# Saccharomyces cerevisiae AIM7 Protein AIM7

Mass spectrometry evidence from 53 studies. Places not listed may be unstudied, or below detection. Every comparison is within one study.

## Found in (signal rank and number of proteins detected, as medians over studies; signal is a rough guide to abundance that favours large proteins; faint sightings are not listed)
cultured cells: rank 1400 of 3300 (48 studies, middle half 1100 to 1700)
colonies: rank 1500 of 2500 (1 study)

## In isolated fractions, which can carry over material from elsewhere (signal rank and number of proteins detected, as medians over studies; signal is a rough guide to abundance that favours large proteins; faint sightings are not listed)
cultured cells, cytosol: rank 260 of 2600 (1 study)
cultured cells, 24,000 g pellet: rank 850 of 3400 (1 study)
cultured cells, 12,000 g pellet: rank 920 of 3600 (1 study)
cultured cells, 6,000 g pellet: rank 1000 of 4000 (1 study)

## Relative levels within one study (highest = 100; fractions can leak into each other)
fractions of cultured cells: 30 kDa filter retentate 100, 50 kDa filter retentate 41, 100 kDa filter retentate 13
fractions of cultured cells: cytosol 100, 6,000 g pellet 23, 12,000 g pellet 16, 24,000 g pellet 16, down to 3,000 g pellet 8

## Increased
Saccharomyces cerevisiae P1 strain colonies grown 4 days on GMA medium | psr1 psr2 double deletion vs wild type | 1.6× (n=3)
Saccharomyces cerevisiae cultures (total lysate) | 42 °C for 30 min vs 25 °C | quantified only in 42 °C (n=3)
Saccharomyces cerevisiae cells | 37 °C for 60 min vs 25 °C, Hsf1-depleted Msn2/4-deleted cells | 1.8× (n=3)
clarified lysate of Saccharomyces cerevisiae BY4742 cells from log-phase culture | desiccated and rehydrated soluble fraction vs total lysate | 1.8× (n=3)

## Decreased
Saccharomyces cerevisiae BY4741 yeast cells | spe1 deletion vs wild type, both under 6 h nitrogen starvation | 4× (n=4)
whole cells of Saccharomyces cerevisiae strain BY4741 | oleate vs glucose as carbon source | 1.8× (n=4)

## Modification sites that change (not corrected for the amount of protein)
S137 phosphorylation (Q12156): Saccharomyces cerevisiae BY4741 cells | starvation vs exponential growth | 3.4× higher (n=2)